Title: XP_020945654.1 (calsequestrin-2) in Sus scrofa

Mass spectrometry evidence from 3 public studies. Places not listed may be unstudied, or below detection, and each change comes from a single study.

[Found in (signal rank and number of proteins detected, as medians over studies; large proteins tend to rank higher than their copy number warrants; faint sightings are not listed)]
skeletal muscle (thigh): rank 150 of 1700 (1 study)
skeletal muscle (upper arm): rank 180 of 1600 (1 study)
skeletal muscle: rank 220 of 1800 (2 studies, 200 to 230)
heart: rank 200 of 1300 (2 studies, 170 to 220)
biceps femoris muscle: rank 460 of 910 (1 study)
triceps brachii muscle: rank 520 of 950 (1 study)

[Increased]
differentiated vs proliferating, DMD [satellite cells isolated from skeletal muscle of 3-day-old pigs and expanded in culture]: 6.3× (n=4)